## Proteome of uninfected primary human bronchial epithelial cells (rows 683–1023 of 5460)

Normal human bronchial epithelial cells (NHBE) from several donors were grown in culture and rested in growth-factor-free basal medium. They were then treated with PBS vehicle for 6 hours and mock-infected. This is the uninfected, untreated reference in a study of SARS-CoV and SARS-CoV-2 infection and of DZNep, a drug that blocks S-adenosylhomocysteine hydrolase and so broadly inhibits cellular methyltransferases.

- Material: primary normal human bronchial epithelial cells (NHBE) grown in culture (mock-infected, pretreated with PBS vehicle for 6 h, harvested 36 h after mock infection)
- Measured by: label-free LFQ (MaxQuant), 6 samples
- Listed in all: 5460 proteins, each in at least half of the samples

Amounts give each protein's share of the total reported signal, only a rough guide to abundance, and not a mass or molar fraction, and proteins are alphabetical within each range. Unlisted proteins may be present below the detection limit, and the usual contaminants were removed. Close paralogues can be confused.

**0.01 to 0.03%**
symbol	name
ABCE1	ATP-binding cassette sub-family E member 1
ABI1	Abl interactor 1
ACADVL	Very long-chain specific acyl-CoA dehydrogenase, mitochondrial
ACOT7	Cytosolic acyl coenzyme A thioester hydrolase
ACSL3	Fatty acid CoA ligase Acsl3
ADAR	Double-stranded RNA-specific adenosine deaminase
AFDN	Afadin
AGPS	Alkyldihydroxyacetonephosphate synthase, peroxisomal
AHSA1	Activator of 90 kDa heat shock protein ATPase homolog 1
AIMP1	Aminoacyl tRNA synthase complex-interacting multifunctional protein 1
AIMP2	Aminoacyl tRNA synthase complex-interacting multifunctional protein 2
AK1	Adenylate kinase isoenzyme 1
AK2	Adenylate kinase 2, mitochondrial
AKR1A1	Aldo-keto reductase family 1 member A1
AKR1C2	Aldo-keto reductase family 1 member C2
ALCAM	CD166 antigen
ALDH18A1	Delta-1-pyrroline-5-carboxylate synthase
ALYREF	THO complex subunit 4
ANP32A	Acidic leucine-rich nuclear phosphoprotein 32 family member A
ANXA7	Annexin A7
AP2A1	AP-2 complex subunit alpha-1
AP2B1	AP-2 complex subunit beta
APEX1	DNA repair nuclease/redox regulator APEX1
APP	Amyloid-beta precursor protein
ARF4	ADP-ribosylation factor 4
ARFIP1	Arfaptin-1
ARHGEF1	Rho guanine nucleotide exchange factor 1
ARL6IP5	PRA1 family protein 3
ARL8B	ADP-ribosylation factor-like protein 8B
ARPC1A	Actin-related protein 2/3 complex subunit 1A
ARPC3	Actin-related protein 2/3 complex subunit 3
ARPC5	Actin-related protein 2/3 complex subunit 5
ASPH	Aspartyl/asparaginyl beta-hydroxylase
ATAD3A	ATPase family AAA domain-containing protein 3A
ATP5F1C	ATP synthase F(1) complex subunit gamma, mitochondrial
ATP5F1D	ATP synthase F(1) complex subunit delta, mitochondrial
ATP5PB	ATP synthase peripheral stalk subunit b, mitochondrial
ATP5PO	ATP synthase peripheral stalk subunit OSCP, mitochondrial
ATP6V1B2	V-type proton ATPase subunit B, brain isoform
BAG6	Large proline-rich protein BAG6
BAIAP2	BAR/IMD domain-containing adapter protein 2
BANF1	Barrier-to-autointegration factor
BCLAF1	Bcl-2-associated transcription factor 1
BICD2	Protein bicaudal D homolog 2
CA2	Carbonic anhydrase 2
CAB39	Calcium-binding protein 39
CACYBP	Calcyclin-binding protein
CAD	Multifunctional protein CAD
CAPRIN1	Caprin-1
CAPZA2	F-actin-capping protein subunit alpha-2
CARS1	Cysteine--tRNA ligase, cytoplasmic
CCDC47	PAT complex subunit CCDC47
CD63	CD63 antigen
CDC37	Hsp90 co-chaperone Cdc37
CDH3	Cadherin-3
CKAP5	Cytoskeleton-associated protein 5
CKB	Creatine kinase B-type
CLINT1	Clathrin interactor 1
CLIP1	CAP-Gly domain-containing linker protein 1
CNN3	Calponin-3
COL7A1	Collagen alpha-1(VII) chain
COX4I1	Cytochrome c oxidase subunit 4 isoform 1, mitochondrial
CPNE3	Copine-3
CRKL	Crk-like protein
CRYAB	Alpha-crystallin B chain
CRYBG2	Beta/gamma crystallin domain-containing protein 2
CRYZ	Quinone oxidoreductase
CSDE1	Cold shock domain-containing protein E1
CSNK1A1/CSNK1A1L	Casein kinase I isoform alpha
CSNK2A1/CSNK2A3	Casein kinase II subunit alpha
CTPS1	CTP synthase 1
CYGB	Cytoglobin
DAZAP1	DAZ-associated protein 1
DDB1	DNA damage-binding protein 1
DDT/DDTL	D-dopachrome decarboxylase
DDX17	Probable ATP-dependent RNA helicase DDX17
DGKA	Diacylglycerol kinase alpha
DHX15	ATP-dependent RNA helicase DHX15
DLG1	Disks large homolog 1
DNAJA1	DnaJ homolog subfamily A member 1
DNAJA2	DnaJ homolog subfamily A member 2
DNAJB11	DnaJ homolog subfamily B member 11
DSC2	Desmocollin-2
DYNC1LI2	Cytoplasmic dynein 1 light intermediate chain 2
ECHS1	Enoyl-CoA hydratase, mitochondrial
EDF1	Endothelial differentiation-related factor 1
EEF1B2	Elongation factor 1-beta
EFHD2	EF-hand domain-containing protein D2
EFTUD2	116 kDa U5 small nuclear ribonucleoprotein component
EHBP1L1	EH domain-binding protein 1-like protein 1
EHD2	EH domain-containing protein 2
EHD4	EH domain-containing protein 4
EIF2S2	Eukaryotic translation initiation factor 2 subunit 2
EIF3D	Eukaryotic translation initiation factor 3 subunit D
EIF3F	Eukaryotic translation initiation factor 3 subunit F
EIF3G	Eukaryotic translation initiation factor 3 subunit G
EIF4E	Eukaryotic translation initiation factor 4E
EIF4G2	Eukaryotic translation initiation factor 4 gamma 2
ELAVL1	ELAV-like protein 1
ELOB	Elongin-B
EMD	Emerin
ENAH	Protein enabled homolog
ERP44	Endoplasmic reticulum resident protein 44
F3	Tissue factor
FAF2	FAS-associated factor 2
FARSA	Phenylalanine--tRNA ligase alpha subunit
FARSB	Phenylalanine--tRNA ligase beta subunit
FAT1	Protocadherin Fat 1
FHL1	Four and a half LIM domains protein 1
FHL2	Four and a half LIM domains protein 2
FLII	Protein flightless-1 homolog
FTH1	Ferritin heavy chain
FUBP3	Far upstream element-binding protein 3
G3BP2	Ras GTPase-activating protein-binding protein 2
GBF1	Golgi-specific brefeldin A-resistance guanine nucleotide exchange factor 1
GBP6	Guanylate-binding protein 6
GIPC1	PDZ domain-containing protein GIPC1
GLS	Glutaminase kidney isoform, mitochondrial
GM2A	Ganglioside GM2 activator
GOLGB1	Golgin subfamily B member 1
GOT1	Aspartate aminotransferase, cytoplasmic
GPD2	Glycerol-3-phosphate dehydrogenase, mitochondrial
GPX1	Glutathione peroxidase 1
GRHPR	Glyoxylate reductase/hydroxypyruvate reductase
GSR	Glutathione reductase, mitochondrial
GYS1	Glycogen [starch] synthase, muscle
H1-2	Histone H1.2
HADH	Hydroxyacyl-coenzyme A dehydrogenase, mitochondrial
HARS1	Histidine--tRNA ligase, cytoplasmic
HGS	Hepatocyte growth factor-regulated tyrosine kinase substrate
HK2	Hexokinase-2
HLA-A	HLA class I histocompatibility antigen, A alpha chain
HMGA1	High mobility group protein HMG-I/HMG-Y
HMGA2	High mobility group protein HMGI-C
HMGB3	High mobility group protein B3
HNRNPA0	Heterogeneous nuclear ribonucleoprotein A0
HNRNPAB	Heterogeneous nuclear ribonucleoprotein A/B
HNRNPR	Heterogeneous nuclear ribonucleoprotein R
HNRNPUL1	Heterogeneous nuclear ribonucleoprotein U-like protein 1
HNRNPUL2	Heterogeneous nuclear ribonucleoprotein U-like protein 2
HSPG2	Basement membrane-specific heparan sulfate proteoglycan core protein
IARS2	Isoleucine--tRNA ligase, mitochondrial
IDE	Insulin-degrading enzyme
IDI1	Isopentenyl-diphosphate Delta-isomerase 1
IGF2BP2	Insulin-like growth factor 2 mRNA-binding protein 2
IGF2R	Cation-independent mannose-6-phosphate receptor
IL18	Interleukin-18
ITGA3	Integrin alpha-3
ITGAV	Integrin alpha-V
KCTD12	BTB/POZ domain-containing protein KCTD12
KLC1	Kinesin light chain 1
KLC3	Kinesin light chain 3
LAMTOR1	Ragulator complex protein LAMTOR1
LAMTOR3	Ragulator complex protein LAMTOR3
LAP3	Cytosol aminopeptidase
LARP1	La-related protein 1
LARS1	Leucine--tRNA ligase, cytoplasmic
LETM1	Mitochondrial proton/calcium exchanger protein
LGALS3BP	Galectin-3-binding protein
LGALSL	Galectin-related protein
LGMN	Legumain
LRBA	Lipopolysaccharide-responsive and beige-like anchor protein
LRPAP1	Alpha-2-macroglobulin receptor-associated protein
LRRC47	Leucine-rich repeat-containing protein 47
LSS	Lanosterol synthase
LUC7L2	Putative RNA-binding protein Luc7-like 2
LYPD3	Ly6/PLAUR domain-containing protein 3
LYPLA1	Acyl-protein thioesterase 1
MANF	Mesencephalic astrocyte-derived neurotrophic factor
MAOA	Amine oxidase [flavin-containing] A
MAP2	Microtubule-associated protein 2
MAP2K1	Dual specificity mitogen-activated protein kinase kinase 1
MAP7D1	MAP7 domain-containing protein 1
MAPRE1	Microtubule-associated protein RP/EB family member 1
MARS1	Methionine--tRNA ligase, cytoplasmic
MAT2A	S-adenosylmethionine synthase isoform type-2
MEAK7	MTOR-associated protein MEAK7
MEMO1	Protein MEMO1
METAP1	Methionine aminopeptidase 1
MTCH2	Mitochondrial carrier homolog 2
MVD	Diphosphomevalonate decarboxylase
MYO18A	Unconventional myosin-XVIIIa
NAA15	N-alpha-acetyltransferase 15, NatA auxiliary subunit
NCKAP1	Nck-associated protein 1
NDRG2	Protein NDRG2
NFKB2	Nuclear factor NF-kappa-B p100 subunit
NOL10	Nucleolar protein 10
NOMO2/NOMO3	BOS complex subunit NOMO2
NOP56	Nucleolar protein 56
NSUN2	RNA cytosine C(5)-methyltransferase NSUN2
NUMA1	Nuclear mitotic apparatus protein 1
OPTN	Optineurin
OXSR1	Serine/threonine-protein kinase OSR1
P4HA1	Prolyl 4-hydroxylase subunit alpha-1
P4HA2	Prolyl 4-hydroxylase subunit alpha-2
PAFAH1B1	Platelet-activating factor acetylhydrolase IB subunit beta
PAFAH1B3	Platelet-activating factor acetylhydrolase IB subunit alpha1
PDAP1	28 kDa heat- and acid-stable phosphoprotein
PEA15	Astrocytic phosphoprotein PEA-15
PFN2	Profilin-2
PGM2	Phosphopentomutase
PGM3	Phosphoacetylglucosamine mutase
PI4K2A	Phosphatidylinositol 4-kinase type 2-alpha
PICALM	Phosphatidylinositol-binding clathrin assembly protein
PIP4K2C	Phosphatidylinositol 5-phosphate 4-kinase type-2 gamma
PKP2	Plakophilin-2
PLAU	Urokinase-type plasminogen activator
PLCB3	1-phosphatidylinositol 4,5-bisphosphate phosphodiesterase beta-3
PLCD1	1-phosphatidylinositol 4,5-bisphosphate phosphodiesterase delta-1
PLOD1	Procollagen-lysine,2-oxoglutarate 5-dioxygenase 1
PLXNB2	Plexin-B2
PML	Protein PML
POF1B	Protein POF1B
PON2	Serum paraoxonase/arylesterase 2
POR	NADPH--cytochrome P450 reductase
PPA2	Inorganic pyrophosphatase 2, mitochondrial
PPIF	Peptidyl-prolyl cis-trans isomerase F, mitochondrial
PPP1CA	Serine/threonine-protein phosphatase PP1-alpha catalytic subunit
PPP1R12A	Protein phosphatase 1 regulatory subunit 12A
PPP3CA	Protein phosphatase 3 catalytic subunit alpha
PPP5C	Serine/threonine-protein phosphatase 5
PRPF8	Pre-mRNA-processing-splicing factor 8
PRRC2C	Protein PRRC2C
PSAP	Prosaposin
PSMA2	Proteasome subunit alpha type-2
PSMA3	Proteasome subunit alpha type-3
PSMA7	Proteasome subunit alpha type-7
PSMB2	Proteasome subunit beta type-2
PSMB3	Proteasome subunit beta type-3
PSMC2	26S proteasome regulatory subunit 7
PSMC3	26S proteasome regulatory subunit 6A
PSMD10	26S proteasome non-ATPase regulatory subunit 10
PSMD14	26S proteasome non-ATPase regulatory subunit 14
PSMD3	26S proteasome non-ATPase regulatory subunit 3
PSMD8	26S proteasome non-ATPase regulatory subunit 8
PSME2	Proteasome activator complex subunit 2
PTGFRN	Prostaglandin F2 receptor negative regulator
PTPN1	Tyrosine-protein phosphatase non-receptor type 1
PTPN12	Tyrosine-protein phosphatase non-receptor type 12
PTPRF	Receptor-type tyrosine-protein phosphatase F
RAB11FIP1	Rab11 family-interacting protein 1
RAB14	Ras-related protein Rab-14
RAB1A	Ras-related protein Rab-1A
RAB1B	Ras-related protein Rab-1B
RAB2A	Ras-related protein Rab-2A
RAB3GAP1	Rab3 GTPase-activating protein catalytic subunit
RAB6A	Ras-related protein Rab-6A
RAC1	Ras-related C3 botulinum toxin substrate 1
RAD23B	UV excision repair protein RAD23 homolog B
RAI14	Ankycorbin
RALA	Ras-related protein Ral-A
RANBP2	E3 SUMO-protein ligase RanBP2
RANGAP1	Ran GTPase-activating protein 1
RAP1B/RAP1BL	Ras-related protein Rap-1b
RAP1GAP	Rap1 GTPase-activating protein 1
RAP1GDS1	Rap1 GTPase-GDP dissociation stimulator 1
RBBP4	Histone-binding protein RBBP4
RBM14	RNA-binding protein 14
RBMX	RNA-binding motif protein, X chromosome
RBP1	Retinol-binding protein 1
RCC2	Protein RCC2
RHOA	Transforming protein RhoA
RO60	RNA-binding protein RO60
RPL22	Large ribosomal subunit protein eL22
RPL23	Large ribosomal subunit protein uL14
RPL24	Large ribosomal subunit protein eL24
RPL35	Large ribosomal subunit protein uL29
RPL36AL	Ribosomal protein eL42-like
RPS11	Small ribosomal subunit protein uS17
RPS27	Small ribosomal subunit protein eS27
RPS28	Small ribosomal subunit protein eS28
RPTN	Repetin
RRAS	Ras-related protein R-Ras
RTRAF	RNA transcription, translation and transport factor protein
RUVBL2	RuvB-like 2
SAFB	Scaffold attachment factor B1
SBDS	Ribosome maturation protein SBDS
SCARB2	Lysosome membrane protein 2
SCP2	Sterol carrier protein 2
SDC1	Syndecan-1
SEC13	Protein SEC13 homolog
SEC23A	Protein transport protein Sec23A
SEC61A1	Protein transport protein Sec61 subunit alpha isoform 1
SEPTIN8	Septin-8
SF3A3	Splicing factor 3A subunit 3
SF3B2	Splicing factor 3B subunit 2
SF3B3	Splicing factor 3B subunit 3
SFXN1	Sideroflexin-1
SH3GLB1	Endophilin-B1
SLC16A3	Monocarboxylate transporter 4
SLC25A1	Tricarboxylate transport protein, mitochondrial
SMS	Spermine synthase
SNRNP200	U5 small nuclear ribonucleoprotein 200 kDa helicase
SNRNP70	U1 small nuclear ribonucleoprotein 70 kDa
SNX3	Sorting nexin-3
SPAG9	C-Jun-amino-terminal kinase-interacting protein 4
SPTBN2	Spectrin beta chain, non-erythrocytic 2
SQSTM1	Sequestosome-1
SRI	Sorcin
SRRM2	Serine/arginine repetitive matrix protein 2
SRSF1	Serine/arginine-rich splicing factor 1
SRSF2	Serine/arginine-rich splicing factor 2
SRSF3	Serine/arginine-rich splicing factor 3
SRSF7	Serine/arginine-rich splicing factor 7
SSR4	Translocon-associated protein subunit delta
STAT3	Signal transducer and activator of transcription 3
STRN	Striatin
STXBP2	Syntaxin-binding protein 2
SULT2B1	Sulfotransferase 2B1
SUMO2/SUMO4	Small ubiquitin-related modifier 2
SWAP70	Switch-associated protein 70
TECR	Very-long-chain enoyl-CoA reductase
TGFBI	Transforming growth factor-beta-induced protein ig-h3
TM9SF2	Transmembrane 9 superfamily member 2
TM9SF3	Transmembrane 9 superfamily member 3
TMEM40	Transmembrane protein 40
TNPO1	Transportin-1
TOR1AIP1	Torsin-1A-interacting protein 1
TPD52L2	Tumor protein D54
TRIM25	E3 ubiquitin/ISG15 ligase TRIM25
TRIP10	Cdc42-interacting protein 4
TSN	Translin
TSPO	Translocator protein
TXNL1	Thioredoxin-like protein 1
TXNRD1	Thioredoxin reductase 1, cytoplasmic
TYMP	Thymidine phosphorylase
U2AF2	Splicing factor U2AF 65 kDa subunit
UAP1	UDP-N-acetylhexosamine pyrophosphorylase
UBAP2L	Ubiquitin-associated protein 2-like
UBE2I	SUMO-conjugating enzyme UBC9
UBQLN1	Ubiquilin-1
UGGT1	UDP-glucose:glycoprotein glucosyltransferase 1
UPF1	Regulator of nonsense transcripts 1
UPP1	Uridine phosphorylase 1
USP14	Ubiquitin carboxyl-terminal hydrolase 14
USP9X	Ubiquitin carboxyl-terminal hydrolase 9X
VAMP8	Vesicle-associated membrane protein 8
VAPB	Vesicle-associated membrane protein-associated protein B/C
VPS26A	Vacuolar protein sorting-associated protein 26A
XPNPEP1	Xaa-Pro aminopeptidase 1
YAP1	Transcriptional coactivator YAP1